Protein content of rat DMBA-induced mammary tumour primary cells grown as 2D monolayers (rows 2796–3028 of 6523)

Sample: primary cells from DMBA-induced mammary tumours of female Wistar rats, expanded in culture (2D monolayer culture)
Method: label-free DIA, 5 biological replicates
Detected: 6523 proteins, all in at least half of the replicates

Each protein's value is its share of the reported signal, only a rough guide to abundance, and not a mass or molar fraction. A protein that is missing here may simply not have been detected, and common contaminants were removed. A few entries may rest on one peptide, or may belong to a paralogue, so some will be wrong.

Rank	Gene	Protein	Amount (ppm)
2796	Nmnat1	Nicotinamide-nucleotide adenylyltransferase	41
2797	Zfp706	Small EDRK-rich factor-like N-terminal domain-containing protein	41
2798	Tpr	Nucleoprotein TPR	41
2799	Tbcel	Tubulin-specific chaperone cofactor E-like protein	41
2800	Mrps27	Mitochondrial ribosomal protein S27	41
2801	Sptlc1	Serine palmitoyltransferase 1	41
2802	Mcm6	DNA replication licensing factor MCM6	41
2803	Naa25	N-alpha-acetyltransferase 25, NatB auxiliary subunit	41
2804	Abcc1	Multidrug resistance-associated protein 1	41
2805	Adam10	Disintegrin and metalloproteinase domain-containing protein 10	41
2806	Mylk2/Mylk3	Myosin light chain kinase 2, skeletal/cardiac muscle	41
2807	Nln	Neurolysin, mitochondrial	41
2808	Abcg2	Broad substrate specificity ATP-binding cassette transporter ABCG2	41
2809	Ube2e2	Ubiquitin-conjugating enzyme E2E 2	41
2810	Mprip	Myosin phosphatase Rho-interacting protein	41
2811	Ybx2	Y box binding protein 2	41
2812	Akr1c9	3-alpha-hydroxysteroid dehydrogenase	41
2813	Dcun1d5	DCN1-like protein 5	41
2814	Arglu1	Arginine and glutamate-rich protein 1	41
2815	Yipf6	Protein YIPF6	41
2816	Vps16	Vacuolar protein sorting-associated protein 16 homolog	41
2817	Exog	Exo/endonuclease G	41
2818	Pycard	PYD and CARD domain containing	41
2819	Tubg1	Tubulin gamma-1 chain	41
2820	Dctpp1	dCTP pyrophosphatase 1	41
2821	Afg2b	ATPase family gene 2 protein homolog B	41
2822	Nmi	N-myc (and STAT) interactor	41
2823	Arhgef25	Rho guanine nucleotide exchange factor 25	41
2824	Rraga/RragB	Ras-related GTP-binding protein A	40
2825	Pkn2	Serine/threonine-protein kinase N2	40
2826	Prpf6	Pre-mRNA-processing factor 6	40
2827	Hspa12a	Heat shock protein family A (Hsp70) member 12A	40
2828	Bckdhb	2-oxoisovalerate dehydrogenase subunit beta, mitochondrial	40
2829	Stard3nl	STARD3 N-terminal like	40
2830	Tprg1l	Tumor protein p63-regulated gene 1-like protein	40
2831	Rbfox2	RNA binding protein fox-1 homolog 2	40
2832	Mia2	MIA SH3 domain ER export factor 2	40
2833	Hyi	Putative hydroxypyruvate isomerase	40
2834	Fbxw11	F-box and WD repeat domain containing 11	40
2835	Reps1	RALBP1 associated Eps domain containing 1	40
2836	Vkorc1l1	Vitamin K epoxide reductase complex subunit 1-like protein 1	40
2837	Kif2a	Kinesin-like protein KIF2A	40
2838	Atp6v1h	V-type proton ATPase subunit H	40
2839	Tfam	Transcription factor A, mitochondrial	40
2840	Osbpl11	Oxysterol-binding protein	40
2841	Tdrkh	Tudor and KH domain containing	40
2842	Rap2c	Ras-related protein Rap-2	40
2843	Mtarc2	Mitochondrial amidoxime reducing component 2	40
2844	Dnph1	5-hydroxymethyl-dUMP N-hydrolase	40
2845	Ankfy1	Ankyrin repeat and FYVE domain containing 1	40
2846	Retsat	All-trans-retinol 13,14-reductase	40
2847	Mapkapk2	non-specific serine/threonine protein kinase	40
2848	Rab4b	Ras-related protein Rab-4B	40
2849	Glt8d1	Glycosyltransferase 8 domain-containing protein 1	40
2850	Mgst3	Microsomal glutathione S-transferase 3	40
2851	Crat	Carnitine O-acetyltransferase	40
2852	Mrpl10	Large ribosomal subunit protein uL10m	40
2853	Prrx2	Paired related homeobox 2	40
2854	Ndufa3	NADH dehydrogenase [ubiquinone] 1 alpha subcomplex subunit 3	40
2855	Chmp1b2	Similar to RIKEN cDNA 2610002M06	40
2856	Ddi2	DNA damage inducible 1 homolog 2	40
2857	Msh6	DNA mismatch repair protein	40
2858	Atp8a1	Phospholipid-transporting ATPase	40
2859	Rtp4	Receptor (chemosensory) transporter protein 4	40
2860	Nck1	Cytoplasmic protein	40
2861	Galt	Galactose-1-phosphate uridylyltransferase	40
2862	Tor1b	Torsin	40
2863	Bri3bp	Bri3 binding protein	40
2864	Plin2	Perilipin	40
2865	Psmg2	Proteasome assembly chaperone 2	40
2866	Pnpo	Pyridoxine-5'-phosphate oxidase	40
2867	Reck	Reversion-inducing-cysteine-rich protein with kazal motifs	39
2868	Sec61a2	SEC61 translocon subunit alpha 2	39
2869	Gstz1	Maleylacetoacetate isomerase	39
2870	Mpc1	Mitochondrial pyruvate carrier 1	39
2871	Rab3gap2	Rab3 GTPase-activating protein non-catalytic subunit	39
2872	Cnot1	CCR4-NOT transcription complex, subunit 1	39
2873	Ndufa12	NADH dehydrogenase [ubiquinone] 1 alpha subcomplex subunit 12	39
2874	Sumf1	Sulfatase modifying factor 1	39
2875	Vps11	Vacuolar protein sorting-associated protein 11 homolog	39
2876	Limk1	LIM domain kinase 1	39
2877	Sv2a	Synaptic vesicle glycoprotein 2A	39
2878	Smc2	Structural maintenance of chromosomes protein	39
2879	Col12a1	Collagen alpha-1(XII) chain	39
2880	Fnbp4	Formin binding protein 4	39
2881	Kntc1	Kinetochore associated 1	39
2882	Iqch	IQ motif containing H	39
2883	Uck2	Uridine-cytidine kinase 2	39
2884	Pip4p1	Type 1 phosphatidylinositol 4,5-bisphosphate 4-phosphatase	39
2885	Amdhd2	N-acetylglucosamine-6-phosphate deacetylase	39
2886	Tusc3	Tumor suppressor candidate 3	39
2887	Rbm25	RNA binding motif protein 25-like 1	39
2888	Eef1akmt1	EEF1A lysine methyltransferase 1	39
2889	Dolpp1	Dolichyldiphosphatase	39
2890	Arhgap22	Rho GTPase activating protein 22	39
2891	Ccdc71	Coiled-coil domain-containing protein 71	39
2892	Spast	Spastin	39
2893	Bltp3b	UHRF1 binding protein 1-like	39
2894	Pithd1	PITH domain containing 1	39
2895	Dcps	m7GpppX diphosphatase	39
2896	Stim1	Stromal interaction molecule 1	39
2897	Fdft1	Squalene synthase	39
2898	Bet1	BET1 homolog	39
2899	Isca2	Iron-sulfur cluster assembly 2	39
2900	Grhpr	Glyoxylate and hydroxypyruvate reductase	39
2901	Atl2	Atlastin GTPase 2	39
2902	Jup/Ctnnb1	Junction plakoglobin	39
2903	Ndufa6	NADH dehydrogenase [ubiquinone] 1 alpha subcomplex subunit 6	39
2904	ENSRNOG00000066755	RRM domain-containing protein	39
2905	Galk2	N-acetylgalactosamine kinase	39
2906	Hacd2	Very-long-chain (3R)-3-hydroxyacyl-CoA dehydratase	39
2907	Pigu	GPI-anchor transamidase component PIGU	38
2908	Hsd17b7	3-keto-steroid reductase/17-beta-hydroxysteroid dehydrogenase 7	38
2909	Efhd2	EF-hand domain-containing protein D2	38
2910	Uchl1	Ubiquitin carboxyl-terminal hydrolase isozyme L1	38
2911	Hsd17b11	Estradiol 17-beta-dehydrogenase 11	38
2912	Sf3b4	Splicing factor 3B subunit 4	38
2913	Fahd1	Oxaloacetate tautomerase FAHD1, mitochondrial	38
2914	Ranbp2	RAN binding protein 2	38
2915	Hspa14	Heat shock 70 kDa protein 14	38
2916	Wls	Protein wntless homolog	38
2917	Gipc1	PDZ domain-containing protein GIPC1	38
2918	Scfd2	Sec1 family domain containing 2	38
2919	Ncald	Neurocalcin-delta	38
2920	Cdkn1b	Cyclin dependent kinase inhibitor	38
2921	Casp6	Caspase-6	38
2922	Mfn1	Mitofusin-1	38
2923	Pdk1	[Pyruvate dehydrogenase (acetyl-transferring)] kinase isozyme 1, mitochondrial	38
2924	Myef2	Myelin expression factor 2	38
2925	Arl2	ADP-ribosylation factor-like protein 2	38
2926	Ahr	Aryl hydrocarbon receptor	38
2927	Pold2	DNA polymerase delta subunit 2	38
2928	Kcmf1	E3 ubiquitin-protein ligase KCMF1	38
2929	Nipsnap1	Nipsnap homolog 1	38
2930	Trmt61a	tRNA (adenine(58)-N(1))-methyltransferase catalytic subunit TRMT61A	38
2931	Gtpbp1	GTP-binding protein 1	38
2932	Armcx3	Armadillo repeat-containing X-linked protein 3	38
2933	Oplah	5-oxoprolinase	38
2934	Kpna6	Importin subunit alpha	38
2935	Ube3a	Ubiquitin-protein ligase E3A	38
2936	Mtr	Methionine synthase	38
2937	Slc2a1	Solute carrier family 2, facilitated glucose transporter member 1	38
2938	Ift22	Intraflagellar transport protein 22 homolog	38
2939	Adissp	Adipose-secreted signaling protein	38
2940	Uqcc2	Ubiquinol-cytochrome-c reductase complex assembly factor 2	38
2941	Tomm40	Mitochondrial import receptor subunit TOM40 homolog	38
2942	Angel2	Angel homolog 2	38
2943	Ppp4r2	Protein phosphatase 4, regulatory subunit 2	38
2944	AABR07062753.1	Proteasome activator PA28 N-terminal domain-containing protein	38
2945	Syndig1	Synapse differentiation-inducing gene protein 1	38
2946	Palm	Paralemmin-1	38
2947	Timp2	Metalloproteinase inhibitor 2	38
2948	Ssu72	RNA polymerase II subunit A C-terminal domain phosphatase SSU72	38
2949	Wdfy3	WD repeat and FYVE domain containing 3	38
2950	Hnrnpc	Heterogeneous nuclear ribonucleoprotein C	38
2951	Rab33b	RAB33B, member RAS oncogene family	37
2952	Akap1	A-kinase anchor protein 1, mitochondrial	37
2953	Ppp1r12c	Protein phosphatase 1 regulatory subunit	37
2954	Wnk1	Serine/threonine-protein kinase WNK1	37
2955	Tom1l2	Target of myb1 like 2 membrane trafficking protein	37
2956	Fbn1	Fibrillin 1	37
2957	Ublcp1	Ubiquitin-like domain-containing CTD phosphatase 1	37
2958	Man1a2	alpha-1,2-Mannosidase	37
2959	Polr2h	DNA-directed RNA polymerases I, II, and III subunit RPABC3	37
2960	Vamp7	Vesicle-associated membrane protein 7	37
2961	Acox1	Peroxisomal acyl-coenzyme A oxidase 1	37
2962	Atad3a	ATPase family AAA domain-containing protein 3A	37
2963	Anxa3	Annexin A3	37
2964	Gmpr	GMP reductase 1	37
2965	Kcnab2	Voltage-gated potassium channel subunit beta-2	37
2966	Tbcc	Tubulin folding cofactor C	37
2967	Thnsl2	Threonine synthase-like 2	37
2968	Acsf2	Medium-chain acyl-CoA ligase ACSF2, mitochondrial	37
2969	Mrpl21	Mitochondrial ribosomal protein L21	37
2970	Pes1	Pescadillo homolog	37
2971	Fastkd2	FAST kinase domain-containing protein 2, mitochondrial	37
2972	Cstf3	Cleavage stimulation factor subunit 3	37
2973	Gbf1	Golgi brefeldin A resistant guanine nucleotide exchange factor 1	37
2974	Cand2	Cullin-associated NEDD8-dissociated protein 2	37
2975	Ddx3y	RNA helicase	37
2976	Zbtb8os	Protein archease	37
2977	Spryd7	SPRY domain-containing protein 7	37
2978	Smpd1	Sphingomyelin phosphodiesterase	37
2979	Cdc5l	Cell division cycle 5-like protein	37
2980	Brox	BRO1 domain-containing protein BROX	37
2981	Bud13	BUD13 homolog	37
2982	Serinc1	Serine incorporator 1	37
2983	Shc1	SHC-transforming protein 1	37
2984	Sirt5	NAD-dependent protein deacylase sirtuin-5, mitochondrial	37
2985	Lrch1	Leucine rich repeats and calponin homology domain containing 1	37
2986	Gid8	GID complex subunit 8 homolog	37
2987	Armc6	Armadillo repeat containing 6	37
2988	Hikeshi	Protein Hikeshi	37
2989	Sms-ps2	Spermine synthase, pseudogene 1	37
2990	Elp5	Elongator complex protein 5	37
2991	Nt5c	5', 3'-nucleotidase, cytosolic	37
2992	Prkar2b	cAMP-dependent protein kinase type II-beta regulatory subunit	37
2993	Thg1l	Probable tRNA(His) guanylyltransferase	37
2994	Heatr3	HEAT repeat containing 3	37
2995	Nif3l1	NIF3-like protein 1	37
2996	Pde1a	Phosphodiesterase	37
2997	Atad1	Outer mitochondrial transmembrane helix translocase	37
2998	Cd82	CD82 antigen	37
2999	Wdr91	WD repeat-containing protein 91	37
3000	Vamp2	Vesicle-associated membrane protein 2	37
3001	St3gal2	CMP-N-acetylneuraminate-beta-galactosamide-alpha-2,3-sialyltransferase 2	37
3002	Inppl1	Phosphatidylinositol 3,4,5-trisphosphate 5-phosphatase 2	37
3003	Timm23	Mitochondrial import inner membrane translocase subunit Tim23	37
3004	Chid1	Chitinase domain-containing protein 1	36
3005	Ntmt1	N-terminal Xaa-Pro-Lys N-methyltransferase 1	36
3006	Ascc2	Activating signal cointegrator 1 complex subunit 2	36
3007	Larp4	La ribonucleoprotein 4	36
3008	Nup62	Nuclear pore glycoprotein p62	36
3009	Rbbp6	RB binding protein 6, ubiquitin ligase	36
3010	Cnot2	CCR4-NOT transcription complex, subunit 2	36
3011	Synpo	Synaptopodin	36
3012	Mt-nd1	NADH-ubiquinone oxidoreductase chain 1	36
3013	Tsr2	Pre-rRNA-processing protein TSR2 homolog	36
3014	Fam91a1	Fam91a1 protein	36
3015	Ptgr3	Zinc binding alcohol dehydrogenase, domain containing 2	36
3016	Phax	Phosphorylated adapter RNA export protein	36
3017	Asf1a	Anti-silencing function 1A histone chaperone	36
3018	Papss2	3'-phosphoadenosine 5'-phosphosulfate synthase 2	36
3019	Tmem245	Transmembrane protein 245	36
3020	Ppp4r1	Serine/threonine-protein phosphatase 4 regulatory subunit 1	36
3021	Tsfm	Elongation factor Ts, mitochondrial	36
3022	Ptges2	Prostaglandin E synthase 2	36
3023	Clasp2	CLIP-associating protein 2	36
3024	Bloc1s5	Biogenesis of lysosome-related organelles complex 1 subunit 5	36
3025	Ubl5	Ubiquitin-like 5	36
3026	Capn8	Calpain-8	36
3027	Ddah1	N(G),N(G)-dimethylarginine dimethylaminohydrolase 1	36
3028	Git2	ARF GTPase-activating protein GIT2	36